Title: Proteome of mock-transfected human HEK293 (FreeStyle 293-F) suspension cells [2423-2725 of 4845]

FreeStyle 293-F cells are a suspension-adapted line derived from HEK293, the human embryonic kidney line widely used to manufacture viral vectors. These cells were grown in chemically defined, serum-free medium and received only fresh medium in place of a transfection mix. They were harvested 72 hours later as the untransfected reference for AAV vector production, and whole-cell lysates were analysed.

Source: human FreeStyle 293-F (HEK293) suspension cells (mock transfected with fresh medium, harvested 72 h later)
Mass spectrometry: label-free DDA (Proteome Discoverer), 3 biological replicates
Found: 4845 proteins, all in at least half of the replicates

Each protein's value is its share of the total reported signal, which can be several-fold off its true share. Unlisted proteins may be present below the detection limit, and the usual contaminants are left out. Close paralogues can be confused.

NIT1 [Q86X76]: 37 ppm
TJP1 [A0A087X0K9]: 37 ppm
UBLCP1 [Q8WVY7]: 37 ppm
YTHDC1 [J3QR07]: 37 ppm
DNAJC12 [Q9UKB3]: 37 ppm
BUD31 [P41223]: 37 ppm
LAMTOR5 [O43504]: 37 ppm
RBM22 [Q9NW64]: 37 ppm
RBFOX2 [O43251]: 37 ppm
RABEP2 [Q9H5N1]: 37 ppm
ZFPL1 [O95159]: 37 ppm
KNOP1 [Q1ED39]: 37 ppm
XRN1 [Q8IZH2]: 37 ppm
FREM2 [Q5SZK8]: 37 ppm
CISD1 [Q9NZ45]: 37 ppm
FBN1 [P35555]: 37 ppm
ALCAM [Q13740]: 36 ppm
RBBP9 [O75884]: 36 ppm
ATOX1 [E5RGN3]: 36 ppm
TXNRD2 [A0A182DWF2]: 36 ppm
RNASEH2B [Q5TBB1]: 36 ppm
EEFSEC [P57772]: 36 ppm
ORC5 [O43913]: 36 ppm
FECH [P22830]: 36 ppm
PHAX [Q9H814]: 36 ppm
LACTB2 [Q53H82]: 36 ppm
FUCA1 [P04066]: 36 ppm
CHD1 [O14646]: 36 ppm
TAOK1 [Q7L7X3]: 36 ppm
CTR9 [Q6PD62]: 36 ppm
DIS3L2 [Q8IYB7]: 36 ppm
ERC1 [X6RLX0]: 36 ppm
MFGE8 [Q08431]: 36 ppm
C16orf62 [E7EWW0]: 36 ppm
NQO2 [Q5TD07]: 36 ppm
RNF20 [Q5VTR2]: 36 ppm
RNASEH2A [O75792]: 36 ppm
PUM2 [A0A0A0MR59]: 36 ppm
IPO11 [F8WDV0]: 36 ppm
GSTZ1 [G3V5T0]: 36 ppm
KIAA1191 [Q96A73]: 35 ppm
GOLIM4 [O00461]: 35 ppm
KIF2C [Q99661]: 35 ppm
TMEM97 [Q5BJF2]: 35 ppm
GPATCH4 [Q5T3I0]: 35 ppm
RPAP3 [Q9H6T3]: 35 ppm
DHRS4 [Q9BTZ2]: 35 ppm
APLP2 [Q06481]: 35 ppm
CDK12 [Q9NYV4]: 35 ppm
ANAPC1 [Q9H1A4]: 35 ppm
RADX [Q6NSI4]: 35 ppm
RIOX2 [Q8IUF8]: 35 ppm
PLBD2 [Q8NHP8]: 35 ppm
NUDT19 [A8MXV4]: 35 ppm
THEM6 [Q8WUY1]: 35 ppm
SIGMAR1 [Q99720]: 35 ppm
USP24 [Q9UPU5]: 35 ppm
PSMG3 [Q9BT73]: 35 ppm
MAN1A1 [P33908]: 35 ppm
DNAJC11 [Q9NVH1]: 35 ppm
NELFE [P18615]: 35 ppm
POLR1G [O15446]: 35 ppm
CMSS1 [Q9BQ75]: 35 ppm
ASH2L [Q9UBL3]: 35 ppm
MEPCE [Q7L2J0]: 35 ppm
TMED1 [Q13445]: 35 ppm
PEX19 [Q5QNY5]: 35 ppm
POLR1B [Q9H9Y6]: 35 ppm
PPP4R2 [Q9NY27]: 35 ppm
UBR5 [O95071]: 35 ppm
MRPL40 [Q9NQ50]: 35 ppm
CNOT9 [Q92600]: 35 ppm
PIH1D1 [Q9NWS0]: 35 ppm
BPTF [F5GXF5]: 35 ppm
MRPL20 [Q9BYC9]: 35 ppm
ARIH2 [O95376]: 35 ppm
GIPC1 [O14908]: 35 ppm
ASCC2 [Q9H1I8]: 34 ppm
NR2C2AP [Q86WQ0]: 34 ppm
IGBP1 [P78318]: 34 ppm
CRK [P46108]: 34 ppm
SCO2 [O43819]: 34 ppm
TMED7-TICAM2 [A0A0A6YYA0]: 34 ppm
ZNF638 [Q14966]: 34 ppm
POLE3 [Q9NRF9]: 34 ppm
MFAP1 [P55081]: 34 ppm
SRC [P12931]: 34 ppm
TLE4 [Q04727]: 34 ppm
SAAL1 [Q96ER3]: 34 ppm
PRC1 [O43663]: 34 ppm
SLC25A22 [Q9H936]: 34 ppm
MBOAT7 [Q96N66]: 34 ppm
RRAGC [Q9HB90]: 34 ppm
GADD45GIP1 [Q8TAE8]: 34 ppm
VAMP7 [P51809]: 34 ppm
MAN2A1 [Q16706]: 34 ppm
GNS [P15586]: 34 ppm
ACO1 [P21399]: 34 ppm
TMED4 [Q7Z7H5]: 34 ppm
DUS3L [Q96G46]: 34 ppm
TBC1D10B [Q4KMP7]: 34 ppm
RILPL1 [Q5EBL4]: 34 ppm
SMARCD2 [Q92925]: 34 ppm
IRF2BP1 [Q8IU81]: 34 ppm
ARHGEF2 [V9GYM8]: 34 ppm
SCML2 [Q9UQR0]: 34 ppm
DHRS7B [A0A0C4DGQ8]: 34 ppm
GINS3 [Q9BRX5]: 34 ppm
SGPL1 [O95470]: 34 ppm
CBX5 [P45973]: 34 ppm
CFAP20 [Q9Y6A4]: 34 ppm
C19orf70 [A0A140TA86]: 34 ppm
DCUN1D1 [Q96GG9]: 34 ppm
PPWD1 [Q96BP3]: 34 ppm
ATAD3B [Q5T9A4]: 33 ppm
ABHD12 [Q8N2K0]: 33 ppm
SLTM [Q9NWH9]: 33 ppm
HEATR3 [Q7Z4Q2]: 33 ppm
PCID2 [Q5JVF3]: 33 ppm
VCAN [P13611]: 33 ppm
PMM2 [H3BV55]: 33 ppm
GOSR1 [E9PCW1]: 33 ppm
CTH [P32929]: 33 ppm
STAG2 [Q8N3U4]: 33 ppm
WDFY1 [Q8IWB7]: 33 ppm
MAP1LC3B [Q9GZQ8]: 33 ppm
ARAF [P10398]: 33 ppm
TMEM165 [Q9HC07]: 33 ppm
FLAD1 [Q8NFF5]: 33 ppm
UHRF1 [Q96T88]: 33 ppm
ABR [Q12979]: 33 ppm
KEAP1 [Q14145]: 33 ppm
NRBP1 [Q9UHY1]: 33 ppm
ZCCHC3 [Q9NUD5]: 33 ppm
COASY [Q13057]: 33 ppm
CHSY3 [Q70JA7]: 33 ppm
YTHDC2 [Q9H6S0]: 33 ppm
MRPS6 [P82932]: 33 ppm
FDX1 [P10109]: 33 ppm
PPIC [P45877]: 32 ppm
GTF2E1 [P29083]: 32 ppm
VAMP8 [Q9BV40]: 32 ppm
WDR48 [Q8TAF3]: 32 ppm
CCDC86 [Q9H6F5]: 32 ppm
SARS2 [M0QWZ7]: 32 ppm
SP1 [P08047]: 32 ppm
UCK2 [A0A2R8Y653]: 32 ppm
RBM42 [Q9BTD8]: 32 ppm
PNO1 [Q9NRX1]: 32 ppm
GINS1 [Q14691]: 32 ppm
CADM1 [Q9BY67]: 32 ppm
PURA [Q00577]: 32 ppm
COMMD9 [Q9P000]: 32 ppm
PRPF38A [Q8NAV1]: 32 ppm
E9PSI1 (Transmembrane 9 superfamily member): 32 ppm
MGST1 [P10620]: 32 ppm
CHMP2B [Q9UQN3]: 32 ppm
TRIP6 [Q15654]: 32 ppm
DNAJC13 [O75165]: 32 ppm
OSBPL8 [Q9BZF1]: 32 ppm
CASC3 [O15234]: 32 ppm
SPEN [Q96T58]: 32 ppm
CAMLG [P49069]: 32 ppm
LIMS1 [P48059]: 32 ppm
ERMP1 [Q7Z2K6]: 32 ppm
PPAN-P2RY11 [A0A0B4J1V8]: 32 ppm
SLX9 [Q9NSI2]: 32 ppm
NDUFA4 [O00483]: 32 ppm
ENPP1 [P22413]: 32 ppm
SPCS3 [P61009]: 32 ppm
SLC7A5 [Q01650]: 31 ppm
PNKP [Q96T60]: 31 ppm
UPF3B [Q9BZI7]: 31 ppm
ATP6AP1 [Q15904]: 31 ppm
CILP2 [K7EPJ4]: 31 ppm
SCAMP1 [O15126]: 31 ppm
NDUFA3 [O95167]: 31 ppm
CCDC43 [Q96MW1]: 31 ppm
UFM1 [P61960]: 31 ppm
MRPS12 [O15235]: 31 ppm
NOP53 [Q9NZM5]: 31 ppm
RAB32 [Q13637]: 31 ppm
CHLSN [Q9BRJ6]: 31 ppm
SGPP1 [Q9BX95]: 31 ppm
ATP2C1 [P98194]: 31 ppm
MTPAP [Q9NVV4]: 31 ppm
AGAP3 [Q96P47]: 31 ppm
FSD1 [M0R366]: 31 ppm
RAB35 [F5H157]: 31 ppm
PCM1 [A0A4W8VX11]: 31 ppm
TMED5 [Q9Y3A6]: 31 ppm
WAPL [Q7Z5K2]: 31 ppm
SYNGR2 [K7ELS8]: 31 ppm
NDUFB8 [O95169]: 31 ppm
SUPV3L1 [Q8IYB8]: 31 ppm
UBL5 [Q9BZL1]: 31 ppm
MSMO1 [Q15800]: 31 ppm
TRIM33 [Q9UPN9]: 31 ppm
GIT1 [J3QRU8]: 31 ppm
CHAMP1 [Q96JM3]: 30 ppm
TMEM167A [Q8TBQ9]: 30 ppm
PAF1 [Q8N7H5]: 30 ppm
FNDC3A [Q9Y2H6]: 30 ppm
MYO1C [O00159]: 30 ppm
REXO4 [Q9GZR2]: 30 ppm
PRKAA2 [A0A087WXX9]: 30 ppm
EXOC7 [Q9UPT5]: 30 ppm
MLF2 [Q15773]: 30 ppm
TSG101 [F5H442]: 30 ppm
NOP16 [Q9Y3C1]: 30 ppm
FMR1 [A8MQB8]: 30 ppm
TRAFD1 [O14545]: 30 ppm
IKBIP [Q70UQ0]: 30 ppm
VPS33B [Q9H267]: 30 ppm
BLOC1S5 [Q8TDH9]: 30 ppm
BROX [Q5VW32]: 30 ppm
ABRAXAS2 [Q15018]: 30 ppm
PIK3R4 [Q99570]: 30 ppm
PKP2 [Q99959]: 30 ppm
IFT25 [Q9Y547]: 30 ppm
ATAD5 [Q96QE3]: 30 ppm
SLC12A2 [P55011]: 30 ppm
CDC42BPB [Q9Y5S2]: 30 ppm
GTF2B [Q00403]: 30 ppm
METTL1 [Q9UBP6]: 29 ppm
RIOK1 [Q9BRS2]: 29 ppm
ATP6V1G1 [O75348]: 29 ppm
RPRD1B [Q9NQG5]: 29 ppm
SLC20A1 [Q8WUM9]: 29 ppm
SMARCE1 [A0A2R8Y855]: 29 ppm
TAB1 [Q15750]: 29 ppm
FUNDC2 [Q9BWH2]: 29 ppm
GXYLT1 [Q4G148]: 29 ppm
MYEF2 [A0A0A0MR39]: 29 ppm
HS2ST1 [Q7LGA3]: 29 ppm
REPIN1 [Q9BWE0]: 29 ppm
BMP7 [P18075]: 29 ppm
GCFC2 [P16383]: 29 ppm
ERLIN1 [O75477]: 29 ppm
NT5C3B [Q969T7]: 29 ppm
ANKLE2 [Q86XL3]: 29 ppm
SYNJ2BP-COX16 [A0A087WYV9]: 29 ppm
RAP1A [P62834]: 29 ppm
CNOT2 [F8VV52]: 29 ppm
KIF4A [O95239]: 29 ppm
TNKS1BP1 [Q9C0C2]: 29 ppm
PLPBP [O94903]: 29 ppm
TPP1 [O14773]: 29 ppm
ANK2 [A0A5F9ZH58]: 29 ppm
DIAPH2 [A6NML8]: 29 ppm
IVNS1ABP [Q9Y6Y0]: 29 ppm
RBM34 [P42696]: 29 ppm
PCOLCE2 [Q9UKZ9]: 29 ppm
CHMP1A [F8VUA2]: 29 ppm
SUMF2 [Q8NBJ7]: 29 ppm
PPP1R2 [P41236]: 29 ppm
SETD3 [Q86TU7]: 29 ppm
GFM1 [Q96RP9]: 29 ppm
MRPL18 [Q9H0U6]: 29 ppm
CKAP2 [Q8WWK9]: 29 ppm
MFN2 [O95140]: 28 ppm
LOXL2 [Q9Y4K0]: 28 ppm
GLYR1 [Q49A26]: 28 ppm
PFDN6 [O15212]: 28 ppm
FRG1 [Q14331]: 28 ppm
RPE [Q96AT9]: 28 ppm
PIGS [Q96S52]: 28 ppm
EMILIN3 [Q9NT22]: 28 ppm
AARSD1 [Q9BTE6]: 28 ppm
RBP1 [P09455]: 28 ppm
PRP4K [Q13523]: 28 ppm
H3BN98 (40S ribosomal protein S15a): 28 ppm
LAMB1 [P07942]: 28 ppm
LCMT1 [Q9UIC8]: 28 ppm
DDX51 [Q8N8A6]: 28 ppm
VPS26B [Q4G0F5]: 28 ppm
IGFBP2 [P18065]: 28 ppm
TRMT1L [Q7Z2T5]: 28 ppm
MOB3A [Q96BX8]: 28 ppm
UFSP2 [Q9NUQ7]: 28 ppm
C14orf2 [A0A0A0MTQ5]: 28 ppm
CDC23 [Q9UJX2]: 28 ppm
FASTKD2 [Q9NYY8]: 28 ppm
ISY1 [Q9ULR0]: 28 ppm
NME3 [Q13232]: 28 ppm
PCYT2 [Q99447]: 28 ppm
APOO [Q9BUR5]: 28 ppm
DCTD [P32321]: 28 ppm
CSNK1E [P49674]: 28 ppm
RRAS2 [P62070]: 28 ppm
ATP13A1 [Q9HD20]: 28 ppm
KGD4 [P82909]: 28 ppm
RALY [Q5QPL9]: 28 ppm
LEMD3 [Q9Y2U8]: 28 ppm
CIAO2B [Q9Y3D0]: 27 ppm
DNAAF10 [Q96MX6]: 27 ppm
ANKHD1 [Q8IWZ3]: 27 ppm
QRICH1 [Q2TAL8]: 27 ppm
MGAT2 [Q10469]: 27 ppm
TM9SF4 [A0A0C4DFM1]: 27 ppm
CC2D1B [H7C1U3]: 27 ppm
KIF23 [Q02241]: 27 ppm
MYCBP2 [A0A499FJI4]: 27 ppm